## Pseudomonas aeruginosa rsmC (Ribosomal RNA small subunit methyltransferase C) [Q9HVG4]

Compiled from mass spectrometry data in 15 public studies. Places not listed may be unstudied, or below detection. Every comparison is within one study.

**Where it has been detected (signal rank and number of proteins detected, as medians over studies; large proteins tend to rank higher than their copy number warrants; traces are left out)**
cultured cells (Pseudomonas aeruginosa with Pseudomonas phage phiKZ); rank 1300 of 3300 (1 study)
cultured cells; rank 1500 of 2700 (13 studies, middle half 1300 to 2000)
cultured cells (Pseudomonas aeruginosa with Pseudomonas phage WCHPA-P1); rank 2000 of 3400 (1 study)

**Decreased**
Pseudomonas aeruginosa PA14 liquid cultures; 10 h vs 1 h of growth: 1.5x (n=4)